dnpp-1 Aspartyl aminopeptidase, Caenorhabditis elegans

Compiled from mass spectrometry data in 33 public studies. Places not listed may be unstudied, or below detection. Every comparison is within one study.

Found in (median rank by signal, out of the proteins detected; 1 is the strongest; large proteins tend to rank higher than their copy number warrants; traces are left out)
young adult  no. 330 of 4900 (3 studies, 160 to 1000)
dauer larva  no. 380 of 3100 (1 study)
whole animal  no. 530 of 4700 (4 studies, 320 to 630)
gravid adult  no. 470 of 3400 (1 study)
whole body  no. 590 of 4900 (10 studies, middle half 350 to 810)
larva  no. 520 of 3300 (1 study)
intestine  no. 420 of 2100 (1 study)
whole organism  no. 620 of 4100 (6 studies, 440 to 2000)
embryo  no. 430 of 1900 (1 study)
adult worm  no. 480 of 2100 (1 study)
gonad  no. 620 of 2500 (1 study)
L4 larva  no. 790 of 3800 (2 studies, 460 to 1100)
whole worm  no. 560 of 1400 (1 study)

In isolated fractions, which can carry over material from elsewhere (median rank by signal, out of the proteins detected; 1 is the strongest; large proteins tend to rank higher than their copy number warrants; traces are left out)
whole-animal lysate, soluble fraction  no. 280 of 4000 (1 study)
whole animal, insoluble fraction  no. 480 of 3900 (1 study)
L4 larva, mitochondria  no. 1400 of 5900 (1 study)

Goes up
whole adult C. elegans worms; day 5 vs day 1 of adulthood, wild type: 2.1-fold (n=4)
whole adult C. elegans worms; daf-2(e1370) vs wild type, both at day 15 of adulthood: 1.7-fold (n=4)

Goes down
whole daf-2(e1370) mutant Caenorhabditis elegans larvae; L3 larvae (exiting dauer) vs dauer larvae: 1.8-fold (n=3)

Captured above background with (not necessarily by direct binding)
streptavidin pull-downs from young adult Caenorhabditis elegans with transgenes expressed in body wall muscle; UNC-45-miniTurbo proximity labelling vs muscle cytosolic TurboID: quantified only in UNC-45 miniTurbo (n=5)

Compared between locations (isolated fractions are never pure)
Caenorhabditis elegans; gonad vs intestine, single-worm tissue: 2.1-fold lower (n=6)
Caenorhabditis elegans; gonad vs intestine, tissue pooled from five worms: 2.5-fold lower (n=4)